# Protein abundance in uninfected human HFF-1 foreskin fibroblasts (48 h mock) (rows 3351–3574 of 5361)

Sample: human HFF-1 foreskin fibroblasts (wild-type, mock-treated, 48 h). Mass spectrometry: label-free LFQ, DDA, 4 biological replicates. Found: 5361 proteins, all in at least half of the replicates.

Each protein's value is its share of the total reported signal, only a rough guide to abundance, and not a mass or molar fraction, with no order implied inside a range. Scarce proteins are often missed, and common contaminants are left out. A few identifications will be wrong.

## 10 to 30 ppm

ABHD11
ABRACL
ACOT8
ACTBL2
ACTR10
ADAM9
AFDN
AFG2A
AGRN
AKAP8L
ALG11
APOO
ARFGEF2
ARHGAP5
ARHGEF18
ARL2
ARL6IP1
ARMC10
ATM
ATP6AP2
ATRIP
BABAM1
BOD1L1
CAMK1
CAPN5
CBFB
CC2D1B
CCDC9
CCN1
CCN2
CD2BP2
CDC40
CDK4
CDK9
CEPT1
CHD3
CIAO2B
CLCN7
CMSS1
CNOT10
COL4A2
COMMD3
COMMD8
COX7C
CREBBP
CRYZL1
CSTF2T
DLG5
DMD
DNAJC16
DNAJC19
EHBP1L1
ENOPH1
EPM2AIP1
EPN2
ERMP1
FADS3
FAS
FBXO38
FNTA
FUNDC2
GABARAPL2
GEMIN4
GGCT
GIGYF1
GLTP
GNAI1
GPHN
GPN1
GPX4
GTF3C5
GUSB
GXYLT1
HIKESHI
HSPA14
HTRA1
HYCC1
IFI35
IFT25
ITGA11
ITPRIP
JUND
KCMF1
KIF11
LIMCH1
LRSAM1
LSM12
LSM14A
LTV1
MAGED1
MAIP1
MAP7D3
MCM3AP
MED15
MED16
MED27
MFF
MRPL2
MRPL40
MRPS15
MRPS18B
MRPS33
MYCBP2
NACC1
NARS2
NCDN
NELFE
NFAT5
NIF3L1
NMI
NOL7
NOP10
NPEPL1
NRAS
NSA2
NUDT16
OSTC
OTUD4
PANK4
PARD3
PBX1
PCBD1
PCCA
PEX19
PHF6
PHIP
PIK3C2A
PIK3C3
PIK3R1
PIP4K2A
PLPP1
PNPO
PODXL
POM121
POM121C
PPIE
PPIF
PPP1R2/PPP1R2B
PPP2R1B
PPWD1
PRAG1
PRKCD
PRKD1
PRPF38A
PRRX1
PSMG3
PTBP3
PTDSS1
PTGFRN
PYCR3
RAB22A
RAB4A
RAB9A
RABGGTA
RAF1
RANBP9
RAP2C
RBM34
RETREG3
RGS10
RNASET2
SAP130
SCAF4
SELENOS
SERPINB9
SGCE
SGTB
SH2D4A
SHOC2
SIAE
SLC1A4
SLC30A1
SLC35A4
SLC41A3
SLC4A1AP
SMAD4
SMARCAL1
SMARCD1
SNX4
SSH3
STAG2
STXBP5
SUPT4H1
SURF6
SYNC
SYNE2
TAB1
TAMM41
TBC1D2
TBX3
TCEAL4
TDRD7
TFB1M
THOC6
TIMMDC1
TMED3
TMEM201
TMEM256
TP53I11
TPX2
TRAM2
TRIM21
TRIM3
TRMT6
TRUB1
TUBA1C
TYMP
UBL4A
URB1
VKORC1L1
VPS36
WAPL
WASHC3
WDHD1
WIPF1
WIPI2
WIZ
YIF1A
YIPF3
ZC3HC1
ZFP91
ZNF598
ZNF766
ZRANB2